== SCO6267 Uncharacterized protein in Streptomyces coelicolor ==

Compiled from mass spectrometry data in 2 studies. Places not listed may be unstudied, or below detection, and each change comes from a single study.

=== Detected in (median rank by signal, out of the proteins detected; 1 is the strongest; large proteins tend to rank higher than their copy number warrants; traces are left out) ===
- cultured cells; rank 450 of 1800 (2 studies, 260 to 640)

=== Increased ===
- mycelium of Streptomyces coelicolor M1152 from batch fermentations vs mycelium of Streptomyces coelicolor M145 from batch fermentations | M1152 vs M145 at 33 h after inoculation | quantified only in M1152 33 h (n=3)

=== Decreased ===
- mycelium of Streptomyces coelicolor M1152 from batch fermentations | 65 h vs 33 h after inoculation (after vs before phosphate depletion) | 1.6-fold (n=3)